## Amyloid plaques from APPPS1-21 mice compared with matching brain regions of non-transgenic littermates

APPPS1-21 mice express mutant human APP and presenilin-1 and develop amyloid-beta plaques. Thioflavin-T stained plaques were laser-microdissected from transgenic brains, and comparable regions were taken from non-transgenic littermates. Both were analysed by label-free mass spectrometry, so the comparison combines the plaque itself with the disease state of the surrounding brain.

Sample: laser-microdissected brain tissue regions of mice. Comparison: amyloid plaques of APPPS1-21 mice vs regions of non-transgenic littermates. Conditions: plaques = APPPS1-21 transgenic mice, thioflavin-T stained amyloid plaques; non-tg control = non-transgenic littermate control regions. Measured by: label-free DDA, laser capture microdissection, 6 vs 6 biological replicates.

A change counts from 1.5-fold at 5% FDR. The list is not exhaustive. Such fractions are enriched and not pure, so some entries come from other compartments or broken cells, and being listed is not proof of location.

Of 631 proteins tested, 37 were higher and 27 lower in “plaques” than in “non-tg control”.

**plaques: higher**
gene,protein_id,protein_name,fold
Apoe,P08226,Apolipoprotein E,270x
Gfap,P03995,Glial fibrillary acidic protein,170x
Clu,Q06890,Clusterin,93x
Vtn,P29788,Vitronectin,55x
Nrxn1,Q9CS84,Neurexin-1,9.7x
Gpc1,Q9QZF2,Glypican-1,8.4x
Lamtor1,Q9CQ22,Ragulator complex protein LAMTOR1,8.4x
Vim,P20152,Vimentin,8.1x
Itm2c,Q91VK4,Integral membrane protein 2C,6.4x
Psap,Q61207,Prosaposin,5.9x
Atp9a,O70228,Probable phospholipid-transporting ATPase IIA,5.7x
Ace,P09470,Angiotensin-converting enzyme,5.7x
Ezr/Msn/Rdx,P26040,Ezrin,4.4x
Prdx6,O08709,Peroxiredoxin-6,4.2x
Stx12,Q9ER00,Syntaxin-12,3.6x
Cotl1,Q9CQI6,Coactosin-like protein,3.4x
Vps16,Q920Q4,Vacuolar protein sorting-associated protein 16 homolog,3.3x
Atp8a1,P70704,Phospholipid-transporting ATPase IA,3x
Anxa5,P48036,Annexin A5,2.7x
Rab2a,P53994,Ras-related protein Rab-2A,2.5x
Uba52/Rps27a/Ubb/…,P62984,Ubiquitin-ribosomal protein eL40 fusion protein,2.5x
Rac1/Rac3,P63001,Ras-related C3 botulinum toxin substrate 1,2.5x
Slc1a4,O35874,Neutral amino acid transporter A,2.4x
Pfkl,P12382,"ATP-dependent 6-phosphofructokinase, liver type",2.4x
Nrxn3,Q6P9K9,Neurexin-3,2.4x
Fdps,Q920E5,Farnesyl pyrophosphate synthase,2.4x
Fasn,P19096,Fatty acid synthase,2.2x
Kctd12,Q6WVG3,BTB/POZ domain-containing protein KCTD12,2.2x
Rab14,Q91V41,Ras-related protein Rab-14,2.1x
Prdx2,Q61171,Peroxiredoxin-2,1.9x
Slc1a3,P56564,Excitatory amino acid transporter 1,1.8x
Ckb,Q04447,Creatine kinase B-type,1.8x
Rab7a,P51150,Ras-related protein Rab-7a,1.8x
Actr1a,P61164,Alpha-centractin,1.8x
Gapdh,P16858,Glyceraldehyde-3-phosphate dehydrogenase,1.7x

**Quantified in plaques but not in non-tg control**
gene,accession,name,replicates_detected
Arfgef3,Q3UGY8,Brefeldin A-inhibited guanine nucleotide-exchange protein 3,6/6
Spock2,Q9ER58,Testican-2,6/6

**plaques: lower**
gene,protein_id,protein_name,fold
Plcb1,Q9Z1B3,"1-phosphatidylinositol 4,5-bisphosphate phosphodiesterase beta-1",7x
Mcu,Q3UMR5,"Calcium uniporter protein, mitochondrial",2.9x
Add2,Q9QYB8,Beta-adducin,2.8x
Ilf2,Q9CXY6,Interleukin enhancer-binding factor 2,2.5x
Cadps,Q80TJ1,Calcium-dependent secretion activator 1,2.4x
Ank2,S4R2F3,"Ankyrin 2, brain",2.3x
Igsf8,Q8R366,Immunoglobulin superfamily member 8,2.2x
Nfasc,Q810U3,Neurofascin,2.1x
Mpp2,Q9WV34,MAGUK p55 subfamily member 2,2.1x
Slc12a5,Q91V14,Solute carrier family 12 member 5,2x
Dlg1,Q811D0,Disks large homolog 1,1.9x
Sptbn2,Q68FG2,Spectrin beta chain,1.9x
Hspa12a,Q8K0U4,Heat shock 70 kDa protein 12A,1.9x
Stx1a,O35526,Syntaxin-1A,1.9x
Alcam,Q61490,CD166 antigen,1.9x
Cyc1,Q9D0M3,"Cytochrome c1, heme protein, mitochondrial",1.8x
Ndufa13,Q9ERS2,NADH dehydrogenase [ubiquinone] 1 alpha subcomplex subunit 13,1.8x
Slc4a10,Q5DTL9,Sodium-driven chloride bicarbonate exchanger,1.8x
Syn2,Q64332,Synapsin-2,1.7x
Sh3glb2,Q8R3V5,Endophilin-B2,1.7x
Map2,P20357,Microtubule-associated protein 2,1.7x
Matr3,Q8K310,Matrin-3,1.7x
Atp2b2,Q9R0K7,Plasma membrane calcium-transporting ATPase 2,1.6x
Tubb3,Q9ERD7,Tubulin beta-3 chain,1.6x
Gria2,P23819,Glutamate receptor 2,1.6x
Mtco2,P00405,Cytochrome c oxidase subunit 2,1.5x
Hnrnpa2b1,O88569,Heterogeneous nuclear ribonucleoproteins A2/B1,1.5x

Apolipoprotein E, GFAP, clusterin and vitronectin rise most steeply, reflecting both amyloid-binding proteins and the dense reactive astrocytes at plaques. Vimentin and lysosomal proteins such as prosaposin also increase. Losses centre on neuronal and synaptic proteins, including neurofascin, ankyrin-2, syntaxin-1A, synapsin-2, MAP2, GluA2 and the neuronal chloride transporter KCC2 (Slc12a5), in line with neurite damage near deposits.